Title: Zinc finger protein 688 (ZNF688) in Homo sapiens

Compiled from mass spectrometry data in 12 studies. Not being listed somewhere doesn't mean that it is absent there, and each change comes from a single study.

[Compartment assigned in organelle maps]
nucleus: NCI-H1568 cells, NCI-H1975 cells, NCI-H2009 cells, NCI-H727 cells

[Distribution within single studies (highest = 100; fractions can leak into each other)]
MCF7 cells 100, HCC1937 cells 80, HCC70 cells 75, LCC2 cells 72, down to HCC1954 cells 56
MCF7 cells 100, HCC1419 cells 75, HCC1143 cells 60, CAL-51 cells 57, down to BT-20 cells 42
HCC1937 cells 100, MDA-MB-453 cells 85, SUM185PE cells 61, HCC1599 cells 42, down to MDA-MB-231 cells 28
HPB-ALL cells 100, CCRF-CEM cells 65, COG-LL-317 cells 64, DND-41 cells 57, down to MN-60 cells 29

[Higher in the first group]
human A375 melanoma cells | vemurafenib (24 h) vs untreated | 2× (n=3)
human PaTu-8902 pancreatic cancer cells | 5 uM brequinar (24 h) vs DMSO | 1.5× (n=3)

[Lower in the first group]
human BT474 breast cancer cells | 20 µM E2 vs untreated | 1.8× (n=4)
human HEK293T cells | MG132 vs DMSO in complete medium | 1.6× (n=4)
human HEK293T cells | MLN4924 vs DMSO in complete medium | 1.6× (n=4)
human PANC-1 pancreatic cancer cells | RMC-7977 (168 h) vs DMSO | 2.1× (n=3)
human SH-SY5Y neuroblastoma cells | differentiation for 10 days vs undifferentiated, wild type | 1.5× (n=3)

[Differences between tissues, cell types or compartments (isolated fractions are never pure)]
laser-microdissected epithelial cells from human fallopian tube lesions and high-grade serous carcinoma | FOXJ1-positive vs FOXJ1-negative epithelium | 1.8× higher (n=25)
human neural stem cells | nucleus vs cytosol | 1.6× higher (n=4)